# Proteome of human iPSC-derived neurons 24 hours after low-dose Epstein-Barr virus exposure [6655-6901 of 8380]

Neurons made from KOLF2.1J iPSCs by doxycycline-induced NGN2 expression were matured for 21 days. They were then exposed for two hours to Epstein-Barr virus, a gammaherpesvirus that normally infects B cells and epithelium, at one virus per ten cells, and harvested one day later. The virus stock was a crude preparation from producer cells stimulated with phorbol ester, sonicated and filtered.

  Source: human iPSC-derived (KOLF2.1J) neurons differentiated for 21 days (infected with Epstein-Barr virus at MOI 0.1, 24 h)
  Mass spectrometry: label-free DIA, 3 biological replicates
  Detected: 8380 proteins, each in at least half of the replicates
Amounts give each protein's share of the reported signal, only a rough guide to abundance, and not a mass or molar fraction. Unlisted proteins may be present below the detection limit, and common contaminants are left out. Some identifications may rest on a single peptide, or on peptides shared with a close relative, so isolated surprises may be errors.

Nucleoside diphosphate phosphatase ENTPD5 (ENTPD5): 3.7 ppm; Neuroligin-1 (NLGN1): 3.7 ppm; Metabotropic glutamate receptor 7 (GRM7): 3.7 ppm; Ubiquitin carboxyl-terminal hydrolase 20 (USP20): 3.7 ppm; Eukaryotic translation initiation factor 2-alpha kinase 3 (EIF2AK3): 3.7 ppm; Signal transducer and activator of transcription 5A (STAT5A): 3.7 ppm; E3 SUMO-protein ligase ZBED1 (ZBED1): 3.7 ppm; Beta-1,4-galactosyltransferase 7 (B4GALT7): 3.7 ppm, detected in 2 of 3; Sprouty-related, EVH1 domain-containing protein 2 (SPRED2): 3.7 ppm; Bone morphogenetic protein receptor type-1A (BMPR1A): 3.7 ppm; Zinc finger FYVE domain-containing protein 26 (ZFYVE26): 3.7 ppm; Plakophilin-4 (PKP4): 3.7 ppm; DnaJ homolog subfamily B member 14 (DNAJB14): 3.7 ppm; Apoptosis-resistant E3 ubiquitin protein ligase 1 (AREL1): 3.7 ppm; Serine/threonine-protein kinase A-Raf (ARAF): 3.7 ppm.
Signal-induced proliferation-associated protein 1 (SIPA1): 3.7 ppm; Glycogen phosphorylase, liver form (PYGL): 3.7 ppm; Tectonic-like complex member MKS1 (MKS1): 3.7 ppm, detected in 2 of 3; Tonsoku-like protein (TONSL): 3.7 ppm; Intermembrane lipid transfer protein VPS13B (VPS13B): 3.7 ppm; E3 ubiquitin-protein ligase ZFP91 (ZFP91): 3.7 ppm; Disks large-associated protein 3 (DLGAP3): 3.7 ppm; Transmembrane and ubiquitin-like domain-containing protein 1 (TMUB1): 3.7 ppm, detected in 2 of 3; Beta-1,3-galactosyltransferase 1 (B3GALT1): 3.7 ppm; ATP-dependent RNA helicase DDX25 (DDX25): 3.7 ppm; Ras-related protein Rab-34 (RAB34): 3.7 ppm; Ubiquitin carboxyl-terminal hydrolase 3 (USP3): 3.7 ppm; E3 SUMO-protein ligase CBX4 (CBX4): 3.7 ppm; RING finger protein 113B (RNF113B/RNF113A): 3.7 ppm, detected in 2 of 3; Disintegrin and metalloproteinase domain-containing protein 19 (ADAM19): 3.7 ppm.
Protocadherin beta-15 (PCDHB15): 3.7 ppm; Protein C1orf43 (C1orf43): 3.7 ppm; PRKR-interacting protein 1 (PRKRIP1): 3.7 ppm; Tumor necrosis factor receptor superfamily member 21 (TNFRSF21): 3.7 ppm; CD99 antigen-like protein 2 (CD99L2): 3.7 ppm; Signal peptide peptidase-like 2A (SPPL2A): 3.7 ppm, detected in 2 of 3; Spliceosome-associated protein CWC15 homolog (CWC15): 3.7 ppm; Ras association domain-containing protein 5 (RASSF5): 3.7 ppm; Dihydrofolate reductase (DHFR): 3.6 ppm; ORC ubiquitin ligase 1 (OBI1): 3.6 ppm; tRNA (cytosine(72)-C(5))-methyltransferase NSUN6 (NSUN6): 3.6 ppm; Transcobalamin-2 (TCN2): 3.6 ppm; Folliculin-interacting protein 1 (FNIP1/FNIP2): 3.6 ppm; Transcription initiation factor TFIID subunit 6 (TAF6): 3.6 ppm; Histone-lysine N-methyltransferase KMT5C (KMT5C): 3.6 ppm.
Granule associated Rac and RHOG effector protein 1 (GARRE1): 3.6 ppm; Coiled-coil domain-containing protein 177 (CCDC177): 3.6 ppm; Alpha-2,8-sialyltransferase 8B (ST8SIA2): 3.6 ppm; Ethanolamine kinase 2 (ETNK2): 3.6 ppm; Peroxisomal biogenesis factor 19 (PEX19): 3.6 ppm; U7 snRNA-associated Sm-like protein LSm11 (LSM11): 3.6 ppm; Cadherin-7 (CDH7): 3.6 ppm; E3 ubiquitin-protein ligase SIAH1 (SIAH1): 3.6 ppm; Alpha-1,3-mannosyl-glycoprotein 4-beta-N-acetylglucosaminyltransferase B (MGAT4B): 3.6 ppm; Sodium-dependent neutral amino acid transporter B(0)AT2 (SLC6A15): 3.6 ppm; Alpha-1,6-mannosylglycoprotein 6-beta-N-acetylglucosaminyltransferase B (MGAT5B): 3.6 ppm; WD repeat domain phosphoinositide-interacting protein 1 (WIPI1): 3.6 ppm; Eukaryotic translation initiation factor 4E-binding protein 1 (EIF4EBP1): 3.6 ppm; Opioid growth factor receptor-like protein 1 (OGFRL1): 3.6 ppm; N-sulphoglucosamine sulphohydrolase (SGSH): 3.6 ppm.
Neurotensin/neuromedin N (NTS): 3.6 ppm; Palmitoyltransferase ZDHHC18 (ZDHHC18): 3.6 ppm; Receptor-type tyrosine-protein phosphatase kappa (PTPRK/PTPRM): 3.6 ppm; KH domain-containing RNA-binding protein QKI (QKI): 3.6 ppm, detected in 2 of 3; Protein mono-ADP-ribosyltransferase PARP16 (PARP16): 3.6 ppm; Microtubule cross-linking factor 1 (MTCL1): 3.6 ppm; Ras-related protein Rab-40B (RAB40B/RAB40C): 3.6 ppm; G patch domain-containing protein 1 (GPATCH1): 3.6 ppm; Peroxisome biogenesis factor 10 (PEX10): 3.6 ppm; Protein HGH1 homolog (HGH1): 3.6 ppm; Very low-density lipoprotein receptor (VLDLR): 3.6 ppm; SLIT and NTRK-like protein 4 (SLITRK4): 3.6 ppm; Sprouty-related, EVH1 domain-containing protein 3 (SPRED3): 3.6 ppm; Microtubule-associated tumor suppressor candidate 2 (MTUS2): 3.6 ppm; Kinesin-like protein KIF18A (KIF18A): 3.6 ppm.
Small conductance calcium-activated potassium channel protein 3 (KCNN3): 3.6 ppm; RPA-related protein RADX (RADX): 3.6 ppm; WD repeat and SOCS box-containing protein 2 (WSB2): 3.6 ppm; Protein DENND6B (DENND6B): 3.6 ppm; Histone deacetylase complex subunit SAP30 (SAP30): 3.6 ppm; Trypsin-3 (PRSS3): 3.5 ppm, detected in 2 of 3; Choline transporter-like protein 1 (SLC44A1): 3.5 ppm; N-acetylglucosamine-1-phosphotransferase subunits alpha/beta (GNPTAB): 3.5 ppm; Neuronal tyrosine-phosphorylated phosphoinositide-3-kinase adapter 2 (NYAP2): 3.5 ppm; NLR family member X1 (NLRX1): 3.5 ppm; Cyclin-H (CCNH): 3.5 ppm; Neurexophilin-2 (NXPH2/NXPH1): 3.5 ppm; Neuropilin and tolloid-like protein 2 (NETO2): 3.5 ppm, detected in 2 of 3; SLAIN motif-containing protein 1 (SLAIN1): 3.5 ppm; T-complex protein 1 subunit zeta-2 (CCT6B): 3.5 ppm.
Histone H2A type 1-B/E (H2AC4/H2AC6/H2AC25): 3.5 ppm, detected in 2 of 3; Cytoplasmic dynein 2 intermediate chain 2 (DYNC2I2): 3.5 ppm; Chondroitin sulfate synthase 2 (CHPF): 3.5 ppm; WW domain-containing adapter protein with coiled-coil (WAC): 3.5 ppm; Epsilon-sarcoglycan (SGCE): 3.5 ppm; ORM1-like protein 1 (ORMDL1): 3.5 ppm; ER membrane protein complex subunit 10 (EMC10): 3.5 ppm; U7 snRNA-associated Sm-like protein LSm10 (LSM10): 3.5 ppm; Histone deacetylase 11 (HDAC11): 3.5 ppm; Protein arginine N-methyltransferase 9 (PRMT9): 3.5 ppm; Tyrosine-protein phosphatase non-receptor type 21 (PTPN21): 3.5 ppm; Peroxisomal carnitine O-octanoyltransferase (CROT): 3.5 ppm; PRKC apoptosis WT1 regulator protein (PAWR): 3.5 ppm; Protein tyrosine phosphatase domain-containing protein 1 (PTPDC1): 3.5 ppm; Transmembrane reductase CYB561D2 (CYB561D2): 3.5 ppm.
Ras and Rab interactor 2 (RIN2): 3.5 ppm; Dol-P-Glc:Glc(2)Man(9)GlcNAc(2)-PP-Dol alpha-1,2-glucosyltransferase (ALG10B/ALG10): 3.5 ppm, detected in 2 of 3; Intermediate filament family orphan 2 (IFFO2/IFFO1): 3.5 ppm; Transcription factor COE2 (EBF2): 3.5 ppm, detected in 2 of 3; Cysteine-rich motor neuron 1 protein (CRIM1): 3.5 ppm; NEDD4-binding protein 3 (N4BP3): 3.5 ppm; DET1- and DDB1-associated protein 1 (DDA1): 3.5 ppm; Pleckstrin homology domain-containing family O member 2 (PLEKHO2): 3.5 ppm; Large ribosomal subunit protein eL37 (RPL37): 3.5 ppm, detected in 2 of 3; TBC1 domain family member 2B (TBC1D2B): 3.5 ppm; Calcium-binding and coiled-coil domain-containing protein 2 (CALCOCO2): 3.5 ppm; COMM domain-containing protein 6 (COMMD6): 3.5 ppm; Neuronal acetylcholine receptor subunit beta-3 (CHRNB3): 3.5 ppm; BTB/POZ domain-containing protein 9 (BTBD9): 3.5 ppm; Small acidic protein (SMAP): 3.5 ppm.
RING1 and YY1-binding protein (RYBP): 3.5 ppm; Kinesin-like protein KIF22 (KIF22): 3.5 ppm; Thioredoxin domain-containing protein 15 (TXNDC15): 3.5 ppm; V-type proton ATPase subunit E 2 (ATP6V1E2): 3.5 ppm; WD repeat-containing protein 74 (WDR74): 3.5 ppm; AFG1-like ATPase (AFG1L): 3.5 ppm; Pecanex-like protein 3 (PCNX3): 3.5 ppm; Thyroid receptor-interacting protein 11 (TRIP11): 3.5 ppm; Cyclin-dependent kinase 14 (CDK14): 3.5 ppm; B9 domain-containing protein 1 (B9D1): 3.4 ppm, detected in 2 of 3; rRNA methyltransferase 1, mitochondrial (MRM1): 3.4 ppm, detected in 2 of 3; Zinc finger and BTB domain-containing protein 34 (ZBTB34): 3.4 ppm; LLGL scribble cell polarity complex component 2 (LLGL2): 3.4 ppm; BTB/POZ domain-containing adapter for CUL3-mediated RhoA degradation protein 2 (TNFAIP1): 3.4 ppm; Protection of telomeres protein 1 (POT1): 3.4 ppm.
Ectopic P granules protein 5 homolog (EPG5): 3.4 ppm; DDB1- and CUL4-associated factor 16 (DCAF16): 3.4 ppm; Secretogranin-1 (CHGB): 3.4 ppm; Sodium/potassium-transporting ATPase subunit beta-1-interacting protein 3 (NKAIN3): 3.4 ppm; Protein FAM107B (FAM107B): 3.4 ppm; Cysteine-rich secretory protein LCCL domain-containing 1 (CRISPLD1): 3.4 ppm; Disabled homolog 1 (DAB1): 3.4 ppm; 5-formyltetrahydrofolate cyclo-ligase (MTHFS): 3.4 ppm; Stromal interaction molecule 2 (STIM2): 3.4 ppm; Histone-lysine N-methyltransferase 2B (KMT2B): 3.4 ppm; Probable guanine nucleotide exchange factor MCF2L2 (MCF2L2): 3.4 ppm; ATP-dependent DNA helicase Q5 (RECQL5): 3.4 ppm; Galactose-3-O-sulfotransferase 3 (GAL3ST3): 3.4 ppm; Platelet-activating factor acetylhydrolase 2, cytoplasmic (PAFAH2): 3.4 ppm; F-box/WD repeat-containing protein 5 (FBXW5): 3.4 ppm.
Torsin-3A (TOR3A): 3.4 ppm; Protein zwilch homolog (ZWILCH): 3.4 ppm; NEDD8-conjugating enzyme UBE2F (UBE2F): 3.4 ppm; Integrin beta-1-binding protein 1 (ITGB1BP1): 3.4 ppm; BTB/POZ domain-containing protein KCTD15 (KCTD15): 3.4 ppm; Ectoderm-neural cortex protein 1 (ENC1): 3.4 ppm; Acireductone dioxygenase (ADI1): 3.4 ppm; Pterin-4-alpha-carbinolamine dehydratase (PCBD1): 3.4 ppm; Fidgetin-like protein 2 (FIGNL2): 3.4 ppm; DENN domain-containing protein 11 (DENND11): 3.4 ppm; AN1-type zinc finger protein 6 (ZFAND6): 3.4 ppm; Cyclin-dependent kinase 19 (CDK19/CDK8): 3.4 ppm; Unconventional myosin-Id (MYO1D/MYO1G): 3.4 ppm; Glucosaminyl-phosphatidylinositol-acyltransferase PIGW (PIGW): 3.4 ppm; Kelch-like protein 25 (KLHL25): 3.4 ppm.
N-acetylneuraminate (7)9-O-acetyltransferase (CASD1): 3.4 ppm; tRNA-queuosine alpha-mannosyltransferase (GTDC1): 3.4 ppm; Dual serine/threonine and tyrosine protein kinase (DSTYK): 3.4 ppm; G1/S-specific cyclin-E1 (CCNE1): 3.4 ppm; STING ER exit protein (STEEP1): 3.4 ppm; ATP-dependent DNA helicase DDX31 (DDX31): 3.4 ppm; Gamma-secretase subunit APH-1B (APH1B): 3.4 ppm; Protein FAM98C (FAM98C): 3.3 ppm; C-myc promoter-binding protein (DENND4A): 3.3 ppm; Protein FAM32A (FAM32A): 3.3 ppm; DDB1- and CUL4-associated factor 15 (DCAF15): 3.3 ppm; Mediator of RNA polymerase II transcription subunit 6 (MED6): 3.3 ppm; Transcriptional regulator Kaiso (ZBTB33): 3.3 ppm; Interleukin-18 receptor 1 (IL18R1): 3.3 ppm, detected in 2 of 3; Stomatin (STOM): 3.3 ppm.
Rho guanine nucleotide exchange factor 6 (ARHGEF6): 3.3 ppm; AMMECR1-like protein (AMMECR1L): 3.3 ppm; KICSTOR complex protein kaptin (KPTN): 3.3 ppm; Epidermal growth factor receptor (EGFR): 3.3 ppm; Short transient receptor potential channel 4-associated protein (TRPC4AP): 3.3 ppm; Protein phosphatase 1 regulatory subunit 14A (PPP1R14A): 3.3 ppm; Junctophilin-4 (JPH4): 3.3 ppm, detected in 2 of 3; UPF0235 protein C15orf40 (C15orf40): 3.3 ppm; Protein FAM193A (FAM193A): 3.3 ppm; Protein ABHD14A (ABHD14A): 3.3 ppm; DNA excision repair protein ERCC-5 (ERCC5): 3.3 ppm; Repressor of RNA polymerase III transcription MAF1 homolog (MAF1): 3.3 ppm; Ceroid-lipofuscinosis neuronal protein 6 (CLN6): 3.3 ppm; E3 ubiquitin-protein ligase PPP1R11 (PPP1R11): 3.3 ppm; ER degradation-enhancing alpha-mannosidase-like protein 2 (EDEM2): 3.3 ppm, detected in 2 of 3.
Centrosomal protein of 85 kDa (CEP85): 3.3 ppm; DET1 homolog (DET1): 3.3 ppm; N-acetyl-beta-glucosaminyl-glycoprotein 4-beta-N-acetylgalactosaminyltransferase 1 (B4GALNT4): 3.3 ppm; Histone lysine demethylase PHF8 (PHF8): 3.3 ppm; Zinc finger protein 292 (ZNF292): 3.3 ppm; DCN1-like protein 4 (DCUN1D4): 3.3 ppm; Ephexin-1 (NGEF): 3.3 ppm, detected in 2 of 3; Membrane protein 2 (ORF2) from Varicella-zoster virus: 3.3 ppm, detected in 2 of 3; Glutathione S-transferase theta-1 (GSTT1): 3.3 ppm; Hexosaminidase D (HEXD): 3.3 ppm; Cyclin-dependent kinase 11A (CDK11A): 3.3 ppm; Uncharacterized protein KIAA1671 (KIAA1671): 3.3 ppm; Zinc finger protein 423 (ZNF423): 3.3 ppm; Serine/threonine-protein kinase 26 (STK26): 3.3 ppm; Integrin alpha-2 (ITGA2): 3.3 ppm, detected in 2 of 3.
Elongator complex protein 5 (ELP5): 3.3 ppm; ATP-binding cassette sub-family A member 2 (ABCA2): 3.3 ppm; E3 ubiquitin-protein ligase RNF146 (RNF146): 3.3 ppm; Tubby-related protein 4 (TULP4): 3.3 ppm; Alpha-ketoglutarate-dependent dioxygenase alkB homolog 7, mitochondrial (ALKBH7): 3.3 ppm; Serine/arginine repetitive matrix protein 4 (SRRM4): 3.3 ppm; Bromodomain and PHD finger-containing protein 3 (BRPF3): 3.3 ppm; Annexin A11 (ANXA11): 3.3 ppm; BTB/POZ domain-containing protein KCTD1 (KCTD1): 3.3 ppm; Mitoguardin 2 (MIGA2): 3.3 ppm; Protein FAM13C (FAM13C): 3.2 ppm; Sodium/potassium/calcium exchanger 3 (SLC24A3): 3.2 ppm; Adhesion G protein-coupled receptor A1 (ADGRA1): 3.2 ppm, detected in 2 of 3; Ubiquitin-conjugating enzyme E2 T (UBE2T): 3.2 ppm; Protein shisa-6 (SHISA6): 3.2 ppm.
Zinc finger protein 280C (ZNF280C): 3.2 ppm; Sorting nexin-7 (SNX7): 3.2 ppm; Chromodomain-helicase-DNA-binding protein 5 (CHD5): 3.2 ppm; RCC1 and BTB domain-containing protein 1 (RCBTB1): 3.2 ppm; Borealin (CDCA8): 3.2 ppm, detected in 2 of 3; Transcription initiation factor TFIID subunit 9 (TAF9/TAF9B): 3.2 ppm; Ribosomal protein S6 kinase alpha-6 (RPS6KA6): 3.2 ppm; Zinc finger protein 358 (ZNF358): 3.2 ppm; Probable thioesterase PNKD (PNKD): 3.2 ppm, detected in 2 of 3; Homeobox protein OTX1 (OTX1/OTX2): 3.2 ppm; Glypican-4 (GPC4): 3.2 ppm; Vesicle-associated membrane protein 4 (VAMP4): 3.2 ppm; Mitochondrial 2-oxodicarboxylate carrier (SLC25A21): 3.2 ppm; Kelch domain-containing protein 3 (KLHDC3): 3.2 ppm; Transmembrane protein 161B (TMEM161B): 3.2 ppm.
NFX1-type zinc finger-containing protein 1 (ZNFX1): 3.2 ppm; BEN domain-containing protein 5 (BEND5): 3.2 ppm; Centrosomal protein of 120 kDa (CEP120): 3.2 ppm, detected in 2 of 3; Glutathione peroxidase 3 (GPX3): 3.2 ppm, detected in 2 of 3; Zinc finger protein 728 (ZNF728/ZNF208/ZNF676/…): 3.2 ppm; Pyridoxal phosphate phosphatase PHOSPHO2 (PHOSPHO2): 3.2 ppm; BCL2/adenovirus E1B 19 kDa protein-interacting protein 2 (BNIP2): 3.2 ppm, detected in 2 of 3.